Sus scrofa DHX58 – DExH-box helicase 58

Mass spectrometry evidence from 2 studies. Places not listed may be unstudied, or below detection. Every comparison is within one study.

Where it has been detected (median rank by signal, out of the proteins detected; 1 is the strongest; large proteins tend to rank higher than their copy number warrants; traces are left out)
- pancreas — rank 2100 of 6900 (1 study)
- proximal colon — rank 1500 of 3500 (1 study)
- stomach fundus — rank 1300 of 2400 (1 study)